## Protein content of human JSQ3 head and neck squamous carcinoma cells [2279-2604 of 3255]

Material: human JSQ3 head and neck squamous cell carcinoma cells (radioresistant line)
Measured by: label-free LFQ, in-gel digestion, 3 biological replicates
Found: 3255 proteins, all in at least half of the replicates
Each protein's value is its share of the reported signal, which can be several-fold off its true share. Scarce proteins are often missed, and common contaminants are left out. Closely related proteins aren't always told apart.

symbol	abundance (ppm)	detected in
MAP1S	17	3/3
PGM3	17	2/3
SCYL1	17	3/3
ABI1	17	3/3
PFDN6	17	3/3
SURF4	17	3/3
PTGS2	17	3/3
TACO1	17	3/3
MRPL45	17	3/3
ARL1	17	3/3
GOLGA5	17	3/3
DRG2	17	3/3
PRPF3	17	2/3
RAD23A	17	3/3
FIP1L1	17	3/3
VCPIP1	17	3/3
ZNF185	17	3/3
MALSU1	17	3/3
CDC20	17	3/3
CPSF2	16	3/3
CUL3	16	3/3
ZC3H11A	16	3/3
BUD23	16	3/3
RDH13	16	3/3
CLPX	16	3/3
LSM14B	16	3/3
TNS3	16	3/3
ATP6V0D1	16	3/3
GLMN	16	3/3
TMEM179B	16	3/3
RPS6KA3	16	3/3
COX6B1	16	2/3
RAB4A	16	3/3
CAV2	16	3/3
ZNF326	16	3/3
GCC2	16	3/3
RPL26L1	16	3/3
PFKFB2	16	3/3
NLE1	16	3/3
MAP2K3	16	2/3
FERMT1	16	3/3
STX18	16	3/3
NUP153	16	3/3
NECAP1	16	3/3
BCL10	16	3/3
ASCC3	16	3/3
APP	16	3/3
RPRD1A	16	3/3
ARGLU1	16	2/3
SEL1L	16	3/3
CMBL	16	2/3
SMARCA5	16	2/3
SUPT6H	16	2/3
RRP1B	16	3/3
MAGED2	16	3/3
CDA	16	2/3
BCAT2	16	2/3
GTPBP1	16	3/3
CDK9	16	3/3
CBR3	16	3/3
WDR87	16	2/3
JAG1	16	3/3
SLFN5	16	3/3
PABPC1L	16	2/3
NUBP1	15	3/3
SPTBN2	15	3/3
DYNC2H1	15	2/3
SOAT1	15	3/3
RAB35	15	3/3
PCF11	15	2/3
STT3B	15	3/3
PTK7	15	3/3
GBE1	15	3/3
DCUN1D5	15	3/3
VDAC3	15	2/3
PAPOLA	15	3/3
RTCA	15	3/3
PRIM1	15	3/3
SLC30A1	15	3/3
H2AZ2	15	2/3
ISOC2	15	3/3
NCSTN	15	3/3
HACD2	15	3/3
EAPP	15	2/3
BABAM1	15	3/3
PPP4R3A	15	3/3
RAD51AP2	15	2/3
SLC12A2	15	3/3
STRBP	15	2/3
MRPL16	15	2/3
GDI1	15	2/3
TOLLIP	15	3/3
JUNB	15	3/3
AFG3L2	15	3/3
EXOSC2	15	3/3
NOSIP	15	3/3
RAB5B	15	3/3
NDUFV1	15	3/3
FBXO7	15	3/3
PDZD11	15	3/3
BAD	15	3/3
NOL12	15	3/3
RPS6KA4	15	3/3
POLR3G	15	3/3
TGOLN2	15	3/3
PEX16	15	2/3
SIN3A	15	3/3
ELP1	15	2/3
NUP88	15	3/3
PPFIA1	15	3/3
ENY2	15	3/3
ATP6AP2	15	3/3
HPDL	15	3/3
SNX5	14	3/3
TNPO3	14	2/3
TBCC	14	3/3
NAA25	14	3/3
NUDCD3	14	3/3
SYNJ2BP	14	3/3
UQCRH	14	3/3
MRPL22	14	3/3
FANCI	14	3/3
DNAJC17	14	2/3
POLDIP3	14	2/3
MVD	14	3/3
INPP4B	14	3/3
COMMD3	14	3/3
GPKOW	14	3/3
WDR82	14	3/3
LPCAT3	14	3/3
SEC24B	14	3/3
STIM1	14	3/3
SREK1	14	3/3
COL12A1	14	3/3
ZC3HAV1L	14	3/3
PIGT	14	3/3
ANKRD22	14	3/3
TOMM40	14	2/3
CDC73	14	3/3
BAX	14	3/3
APOBEC3B	14	3/3
PRKAA1	14	3/3
PAIP1	14	3/3
UFC1	14	3/3
PCYOX1	14	3/3
ERCC6L	14	3/3
EHBP1L1	14	3/3
SUMO3	14	3/3
MYO18A	14	3/3
CRYZ	14	2/3
BAIAP2L1	14	3/3
ZW10	14	2/3
SHROOM3	14	3/3
PPCS	14	2/3
POLA2	14	3/3
IRGQ	14	2/3
PTHLH	14	2/3
UTP18	14	3/3
CLDN4	14	2/3
DHX57	14	3/3
CNPY3	13	2/3
TTC9C	13	3/3
RPAP3	13	3/3
TMED1	13	2/3
BMS1	13	3/3
BABAM2	13	3/3
PPP1R14C	13	3/3
FAM83H	13	3/3
TXN2	13	3/3
CEP290	13	3/3
PUS1	13	3/3
NR3C1	13	3/3
MRPL9	13	3/3
IFT27	13	3/3
TTC19	13	3/3
NAE1	13	3/3
VIRMA	13	3/3
STX5	13	3/3
TEX264	13	3/3
SARS2	13	3/3
ZFP91	13	2/3
NOL3	13	2/3
PISD	13	3/3
HMGCL	13	2/3
SH3GLB2	13	2/3
MECR	13	3/3
NDUFA5	13	3/3
PPP2R1B	13	2/3
PPP1R10	13	3/3
GTF2B	13	2/3
RPP30	13	2/3
CPT2	13	3/3
STK4	13	3/3
DLGAP4	13	2/3
POLR2A	13	3/3
STAM	13	3/3
PTRHD1	13	2/3
POLE4	13	2/3
NUDT19	13	3/3
NDUFA4	13	2/3
ILK	13	2/3
AATF	13	3/3
NFKB2	13	3/3
ZWINT	13	2/3
ANKFY1	13	3/3
RBM12B	13	3/3
MZT2B	13	2/3
KCTD12	13	3/3
GAR1	13	2/3
GATAD2A	13	2/3
ATP2B1	12	3/3
PDZD2	12	3/3
UACA	12	2/3
FKBP15	12	3/3
ARMT1	12	3/3
PLOD2	12	3/3
PAK4	12	3/3
GNL1	12	3/3
RRP9	12	3/3
CLASP1	12	2/3
KIF11	12	3/3
ARHGAP17	12	3/3
NUP54	12	3/3
SDCBP	12	2/3
NFKB1	12	2/3
CDC42EP3	12	3/3
ERAL1	12	2/3
PIGS	12	2/3
CCS	12	3/3
RAB5A	12	3/3
UBXN4	12	2/3
WDR55	12	3/3
NUP107	12	3/3
PRKCI	12	3/3
MAPKAPK3	12	2/3
AAAS	12	2/3
ERGIC2	12	2/3
OSBPL9	12	3/3
IK	12	2/3
TGM2	12	3/3
POLD3	12	3/3
PAIP2	12	2/3
LIMS1	12	3/3
DIMT1	12	3/3
SLC1A3	12	3/3
SOX15	12	3/3
ADD1	12	3/3
KPNA1	12	2/3
FLYWCH2	12	3/3
LEO1	12	3/3
SERPINE1	12	3/3
VPS4A	12	3/3
GEMIN2	12	2/3
CCNK	12	3/3
UBA3	12	2/3
ERGIC1	12	2/3
RNASEH2C	12	3/3
STK10	12	3/3
IGSF9B	12	3/3
IFT25	12	3/3
HYPK	12	3/3
TACC3	12	2/3
STARD9	11	2/3
CARM1	11	2/3
EXOSC9	11	3/3
KIF21A	11	3/3
ACTR1B	11	3/3
MRM1	11	3/3
POLR1A	11	2/3
XDH	11	3/3
SMAP1	11	3/3
OCIAD2	11	2/3
EMC4	11	3/3
NAA30	11	3/3
PFKM	11	2/3
SPECC1L	11	3/3
AHR	11	3/3
UQCRQ	11	3/3
DNTTIP2	11	2/3
STX10	11	3/3
DHRS7B	11	3/3
TBC1D4	11	3/3
MED4	11	3/3
DPM3	11	3/3
NENF	11	3/3
GMNN	11	2/3
TCEB3	11	3/3
PSM8	11	3/3
TOR1AIP2	11	2/3
TMEM165	11	2/3
DUS3L	11	3/3
COMMD8	11	3/3
CCDC53	11	3/3
CDK5	11	3/3
LTV1	11	2/3
POMP	11	2/3
LNPEP	11	3/3
PTGR2	11	3/3
TBCE	11	3/3
MGAT1	11	3/3
SENP3	11	3/3
RBBP6	11	3/3
RLIG1	11	3/3
DMAC2L	11	3/3
NIPSNAP3A	11	2/3
CDCA8	11	3/3
DNMBP	11	3/3
RNASEH2B	11	3/3
CEP170B	11	3/3
AAGAB	11	2/3
BAG5	11	3/3
ZNF598	11	3/3
AJUBA	11	2/3
WRNIP1	11	2/3
CUL4A	11	3/3
ABCF3	10	2/3
P4HA2	10	2/3
H1-0	10	2/3
SLC27A4	10	3/3
NOL6	10	2/3
PTPN12	10	3/3
RASGRP4	10	2/3
EIF4A2	10	3/3
AAMP	10	2/3
CLPP	10	3/3
MTX1	10	3/3